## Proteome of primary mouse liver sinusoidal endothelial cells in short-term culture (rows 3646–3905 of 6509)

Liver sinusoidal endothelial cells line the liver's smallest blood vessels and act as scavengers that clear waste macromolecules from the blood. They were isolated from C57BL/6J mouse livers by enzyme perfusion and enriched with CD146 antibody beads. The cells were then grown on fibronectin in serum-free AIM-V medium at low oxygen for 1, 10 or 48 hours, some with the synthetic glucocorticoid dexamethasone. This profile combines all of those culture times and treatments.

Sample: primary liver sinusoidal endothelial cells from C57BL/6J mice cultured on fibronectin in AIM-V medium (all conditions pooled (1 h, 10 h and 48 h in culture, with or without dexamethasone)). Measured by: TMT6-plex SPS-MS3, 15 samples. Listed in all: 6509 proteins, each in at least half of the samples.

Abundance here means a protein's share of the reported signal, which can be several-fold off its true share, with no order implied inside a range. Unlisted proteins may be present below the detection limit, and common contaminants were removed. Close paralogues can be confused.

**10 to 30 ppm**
* Aamp (Angio-associated migratory cell protein)
* Abca7 (ATP-binding cassette sub-family A member 7)
* Acss2 (Acetyl-coenzyme A synthetase, cytoplasmic)
* Afg1l (AFG1-like ATPase)
* Agxt2 (Alanine--glyoxylate aminotransferase 2, mitochondrial)
* Akap1 (A-kinase anchor protein 1, mitochondrial)
* Akap10 (A-kinase anchor protein 10, mitochondrial)
* Akt1s1 (Proline-rich AKT1 substrate 1)
* Alkbh5 (RNA demethylase ALKBH5)
* Ankrd17 (Ankyrin repeat domain-containing protein 17)
* Aox1 (Aldehyde oxidase 1)
* Arhgap35 (Rho GTPase-activating protein 35)
* Arl6ip1 (ADP-ribosylation factor-like protein 6-interacting protein 1)
* Armc1 (Armadillo repeat-containing protein 1)
* Arsg (Arylsulfatase G)
* Asap2 (Arf-GAP with SH3 domain, ANK repeat and PH domain-containing protein 2)
* Asns (Asparagine synthetase [glutamine-hydrolyzing])
* Atp11a (Phospholipid-transporting ATPase IH)
* Atp6ap2 (Renin receptor)
* B3galt6 (Beta-1,3-galactosyltransferase 6)
* Bace2 (Beta-secretase 2)
* Bcar1 (Breast cancer anti-estrogen resistance protein 1)
* Bckdha (2-oxoisovalerate dehydrogenase subunit alpha, mitochondrial)
* Bid (BH3-interacting domain death agonist)
* Bloc1s3 (Biogenesis of lysosome-related organelles complex 1 subunit 3)
* Bloc1s4 (Biogenesis of lysosome-related organelles complex 1 subunit 4)
* Bloc1s5 (Biogenesis of lysosome-related organelles complex 1 subunit 5)
* Borcs5 (BLOC-1-related complex subunit 5)
* Brd8 (Bromodomain-containing protein 8)
* Bsdc1 (BSD domain-containing protein 1)
* Btaf1 (B-TFIID TATA-box binding protein associated factor 1)
* Btnl9 (Butyrophilin-like protein 9)
* Carm1 (Histone-arginine methyltransferase CARM1)
* Cbl (E3 ubiquitin-protein ligase CBL)
* Cc2d1a (Coiled-coil and C2 domain-containing protein 1A)
* Ccdc91 (Coiled-coil domain-containing protein 91)
* Cd59a (CD59A glycoprotein)
* Cd5l (CD5 antigen-like)
* Cdc42ep1 (Cdc42 effector protein 1)
* Cdkn1b (Cyclin-dependent kinase inhibitor 1B)
* Cenpe (Centromere-associated protein E)
* Cept1 (Choline/ethanolaminephosphotransferase 1)
* Chmp2a (Charged multivesicular body protein 2a)
* Chmp5 (Charged multivesicular body protein 5)
* Chst14 (Carbohydrate sulfotransferase 14)
* Clca3a1 (Calcium-activated chloride channel regulator 3A-1)
* Clcn5 (H(+)/Cl(-) exchange transporter 5)
* Clybl (Citramalyl-CoA lyase, mitochondrial)
* Coasy (Bifunctional coenzyme A synthase)
* Cog8 (Conserved oligomeric Golgi complex subunit 8)
* Colec12 (Collectin-12)
* Cox17 (Cytochrome c oxidase copper chaperone)
* Cpeb4 (Cytoplasmic polyadenylation element-binding protein 4)
* Cpsf6 (Cleavage and polyadenylation specificity factor subunit 6)
* Cth (Cystathionine gamma-lyase)
* Cyp2a12 (Cytochrome P450 2A12)
* Cyp2d26 (Cytochrome P450 2D26)
* D8Ertd738e (Leydig cell tumor 10 kDa protein homolog)
* Dctn6 (Dynactin subunit 6)
* Ddhd1 (Phospholipase DDHD1)
* Ddx18 (ATP-dependent RNA helicase DDX18)
* Decr2 (Peroxisomal 2,4-dienoyl-CoA reductase [(3E)-enoyl-CoA-producing])
* Dera (Deoxyribose-phosphate aldolase)
* Dhodh (Dihydroorotate dehydrogenase (quinone), mitochondrial)
* Dhrs7b (Dehydrogenase/reductase SDR family member 7B)
* Diaph2 (Protein diaphanous homolog 2)
* Dmap1 (DNA methyltransferase 1-associated protein 1)
* Dnaja4 (DnaJ homolog subfamily A member 4)
* Dnase1l3 (Deoxyribonuclease gamma)
* Dock5 (Dedicator of cytokinesis protein 5)
* Dock8 (Dedicator of cytokinesis protein 8)
* Dop1b (Protein DOP1B)
* Drap1 (Dr1-associated corepressor)
* Dynlt1 (Dynein light chain Tctex-type 1)
* Eif2d (Eukaryotic translation initiation factor 2D)
* Eif4ebp1 (Eukaryotic translation initiation factor 4E-binding protein 1)
* Erc2 (ERC protein 2)
* Ets1 (Protein C-ets-1)
* Exosc8 (Exosome complex component RRP43)
* Fam162a (Protein FAM162A)
* Fam98c (Family with sequence similarity 98, member C)
* Fdxr (NADPH:adrenodoxin oxidoreductase, mitochondrial)
* Fez2 (Fasciculation and elongation protein zeta-2)
* Fkbp7 (Peptidyl-prolyl cis-trans isomerase FKBP7)
* Flrt2 (Leucine-rich repeat transmembrane protein FLRT2)
* Fto (Alpha-ketoglutarate-dependent dioxygenase FTO)
* Fuom (Fucose mutarotase)
* Gab1 (GRB2-associated-binding protein 1)
* Ganc (Neutral alpha-glucosidase C)
* Gba2 (Non-lysosomal glucosylceramidase)
* Gbp1 (Guanylate-binding protein 1)
* Gbp11 (Guanylate binding protein 11)
* Get4 (Golgi to ER traffic protein 4 homolog)
* Ghdc (GH3 domain-containing protein)
* Glrx5 (Glutaredoxin-related protein 5, mitochondrial)
* Gm4952 (Glycine N-acyltransferase-like protein)
* Gngt2 (Guanine nucleotide-binding protein G(I)/G(S)/G(O) subunit gamma-T2)
* Golm1 (Golgi membrane protein 1)
* Gsk3a (Glycogen synthase kinase-3 alpha)
* Gstt3 (Glutathione S-transferase theta-3)
* Gtf2a2 (Transcription initiation factor IIA subunit 2)
* Gtf3c4 (General transcription factor 3C polypeptide 4)
* Gtf3c5 (General transcription factor 3C polypeptide 5)
* Gyg1 (Glycogenin-1)
* H2bu2/H2bc26 (H2B.U histone 2)
* Hdac7 (Histone deacetylase 7)
* Heatr3 (HEAT repeat-containing protein 3)
* Hoga1 (4-hydroxy-2-oxoglutarate aldolase, mitochondrial)
* Idi1 (Isopentenyl-diphosphate Delta-isomerase 1)
* Idua (Alpha-L-iduronidase)
* Ifi30 (Gamma-interferon-inducible lysosomal thiol reductase)
* Ifi44 (Interferon-induced protein 44)
* Igf1r (Insulin-like growth factor 1 receptor)
* Igf2bp2 (Insulin-like growth factor 2 mRNA-binding protein 2)
* Ikbkg (NF-kappa-B essential modulator)
* Il1rn (Interleukin-1 receptor antagonist protein)
* Irak4 (Interleukin-1 receptor-associated kinase 4)
* Kdm3a (Lysine-specific demethylase 3A)
* Kgd4 (Alpha-ketoglutarate dehydrogenase component 4)
* Lamtor1 (Ragulator complex protein LAMTOR1)
* Lars2 (Probable leucine--tRNA ligase, mitochondrial)
* Lmf1 (Lipase maturation factor 1)
* Lrch1 (Leucine-rich repeat and calponin homology domain-containing protein 1)
* Lum (Lumican)
* Man1b1 (Endoplasmic reticulum mannosyl-oligosaccharide 1,2-alpha-mannosidase)
* Max (Protein max)
* Mb21d2 (Nucleotidyltransferase MB21D2)
* Mboat7 (Membrane-bound acylglycerophosphatidylinositol O-acyltransferase MBOAT7)
* Mdc1 (Mediator of DNA damage checkpoint protein 1)
* Mfn1 (Mitofusin-1)
* Mgat2 (Alpha-1,6-mannosyl-glycoprotein 2-beta-N-acetylglucosaminyltransferase)
* Mgmt (Methylated-DNA--protein-cysteine methyltransferase)
* Mocs1 (Molybdenum cofactor biosynthesis protein 1)
* Mpp7 (MAGUK p55 subfamily member 7)
* Mrfap1 (MORF4 family-associated protein 1)
* Mrps6 (Small ribosomal subunit protein bS6m)
* Mrtfb (Myocardin-related transcription factor B)
* Mthfd2 (Bifunctional methylenetetrahydrofolate dehydrogenase/cyclohydrolase, mitochondrial)
* Mx1/Mx2 (Interferon-induced GTP-binding protein Mx1)
* Myct1 (Myc target protein 1)
* Myl12b/Myl9 (Myosin regulatory light chain 12B)
* Naa35 (N-alpha-acetyltransferase 35, NatC auxiliary subunit)
* Ncbp3 (Nuclear cap-binding protein subunit 3)
* Ncoa3 (Nuclear receptor coactivator 3)
* Neb (Nebulin)
* Necap1 (Adaptin ear-binding coat-associated protein 1)
* Neu3 (Sialidase-3)
* Nid1 (Nidogen-1)
* Nipsnap3b (Protein NipSnap homolog 3B)
* Nol9 (Polynucleotide 5'-hydroxyl-kinase NOL9)
* Nr2f2/Nr2f1 (COUP transcription factor 2)
* Nras (GTPase NRas)
* Nudt3 (Diphosphoinositol polyphosphate phosphohydrolase 1)
* Nup58 (Nucleoporin p58/p45)
* Nvl (Nuclear valosin-containing protein-like)
* Os9 (Protein OS-9)
* Palm (Paralemmin-1)
* Pals1 (Protein PALS1)
* Papola (Poly(A) polymerase alpha)
* Parp12 (Protein mono-ADP-ribosyltransferase PARP12)
* Pbld1 (Phenazine biosynthesis-like domain-containing protein 1)
* Pcid2 (PCI domain-containing protein 2)
* Pcyt2 (Ethanolamine-phosphate cytidylyltransferase)
* Phf3 (PHD finger protein 3)
* Pi4k2a (Phosphatidylinositol 4-kinase type 2-alpha)
* Pigs (GPI-anchor transamidase component PIGS)
* Pin1 (Peptidyl-prolyl cis-trans isomerase NIMA-interacting 1)
* Plcb1 (1-phosphatidylinositol 4,5-bisphosphate phosphodiesterase beta-1)
* Plscr1 (Phospholipid scramblase 1)
* Plxna1 (Plexin-A1)
* Pnpla6 (Patatin-like phospholipase domain-containing protein 6)
* Polr2h (DNA-directed RNA polymerases I, II, and III subunit RPABC3)
* Polr2i (DNA-directed RNA polymerase II subunit RPB9)
* Ppp1r11 (E3 ubiquitin-protein ligase PPP1R11)
* Ppp2cb (Serine/threonine-protein phosphatase 2A catalytic subunit beta isoform)
* Ppp2r1b (Serine/threonine-protein phosphatase 2A 65 kDa regulatory subunit A beta isoform)
* Ppp2r5c (Serine/threonine-protein phosphatase 2A 56 kDa regulatory subunit gamma isoform)
* Prkra (Interferon-inducible double-stranded RNA-dependent protein kinase activator A)
* Procr (Endothelial protein C receptor)
* Psmf1 (Proteasome inhibitor PI31 subunit)
* Ptgr1 (Prostaglandin reductase 1)
* Pts (6-pyruvoyl tetrahydrobiopterin synthase)
* Q91WE4 (UPF0729 protein C18orf32 homolog)
* Rab3il1 (Guanine nucleotide exchange factor for Rab-3A)
* Ramp2 (Receptor activity-modifying protein 2)
* Rasa4 (Ras GTPase-activating protein 4)
* Rbks (Ribokinase)
* Rfx1 (MHC class II regulatory factor RFX1)
* Rhbdf2 (Inactive rhomboid protein 2)
* Rhot1 (Mitochondrial Rho GTPase 1)
* Ric8a (Chaperone Ric-8A)
* Rilp (Rab-interacting lysosomal protein)
* Rimoc1 (RAB7A-interacting MON1-CCZ1 complex subunit 1)
* Riox2 (Ribosomal oxygenase 2)
* Rnf13 (E3 ubiquitin-protein ligase RNF13)
* Rnf130 (E3 ubiquitin-protein ligase RNF130)
* Rnf214 (RING finger protein 214)
* Rprd2 (Regulation of nuclear pre-mRNA domain-containing protein 2)
* Rps27l (Small ribosomal subunit protein eS27-like)
* Rybp (RING1 and YY1-binding protein)
* Sbf2 (Myotubularin-related protein 13)
* Scaf1 (Splicing factor, arginine/serine-rich 19)
* Sdc4 (Syndecan-4)
* Sdhaf4 (Succinate dehydrogenase assembly factor 4, mitochondrial)
* Sdhc (Succinate dehydrogenase cytochrome b560 subunit, mitochondrial)
* Sec14l2 (SEC14-like protein 2)
* Selenoh (Selenoprotein H)
* Sepsecs (O-phosphoseryl-tRNA(Sec) selenium transferase)
* Serinc1 (Serine incorporator 1)
* Slc25a32 (Solute carrier family 25 member 32)
* Slc27a4 (Long-chain fatty acid transport protein 4)
* Slc35f6 (Solute carrier family 35 member F6)
* Slc39a8 (Metal cation symporter ZIP8)
* Slco1a1 (Solute carrier organic anion transporter family member 1A1)
* Smad4 (Mothers against decapentaplegic homolog 4)
* Smarcad1 (SWI/SNF-related matrix-associated actin-dependent regulator of chromatin subfamily A containing DEAD/H box 1)
* Smcr8 (Guanine nucleotide exchange protein SMCR8)
* Snx14 (Sorting nexin-14)
* Soat1 (Sterol O-acyltransferase 1)
* Spata13 (Spermatogenesis-associated protein 13)
* Spats2l (SPATS2-like protein)
* Spin1 (Spindlin-1)
* Stambp (STAM-binding protein)
* Stx16 (Syntaxin-16)
* Stx18 (Syntaxin-18)
* Tbc1d10a (TBC1 domain family member 10A)
* Tes (Testin)
* Tgfbr2 (TGF-beta receptor type-2)
* Tjap1 (Tight junction-associated protein 1)
* Tmem104 (Transmembrane protein 104)
* Tmem135 (Transmembrane protein 135)
* Tmem167a (Protein kish-A)
* Tor3a (Torsin-3A)
* Tppp (Tubulin polymerization-promoting protein)
* Tpst2 (Protein-tyrosine sulfotransferase 2)
* Trmt112 (Multifunctional methyltransferase subunit TRM112-like protein)
* Trmt5 (tRNA (guanine(37)-N(1))-methyltransferase)
* Trmt6 (tRNA (adenine(58)-N(1))-methyltransferase non-catalytic subunit TRM6)
* Tsc2 (Tuberin)
* Ttpal (Alpha-tocopherol transfer protein-like)
* Tubg1/Tubg2 (Tubulin gamma-1 chain)
* Tvp23b (Golgi apparatus membrane protein TVP23 homolog B)
* Uap1 (UDP-N-acetylhexosamine pyrophosphorylase)
* Ubl4a (Ubiquitin-like protein 4A)
* Ugt2b36 (UDP-glucuronosyltransferase)
* Upf2 (Regulator of nonsense transcripts 2)
* Use1 (Vesicle transport protein USE1)
* Utp4 (U3 small nucleolar RNA-associated protein 4 homolog)
* Vamp7 (Vesicle-associated membrane protein 7)
* Vamp8 (Vesicle-associated membrane protein 8)
* Vav1 (Proto-oncogene vav)
* Vps28 (Vacuolar protein sorting-associated protein 28 homolog)
* Wars2 (Tryptophan--tRNA ligase, mitochondrial)
* Wbp2 (WW domain-binding protein 2)
* Xaf1 (XIAP-associated factor 1)
* Xpot (Exportin-T)
* Zbtb8os (Protein archease)
* Zc3h14 (Zinc finger CCCH domain-containing protein 14)
* Zeb2 (Zinc finger E-box-binding homeobox 2)
* Zmynd8 (Zinc finger, MYND-type containing 8)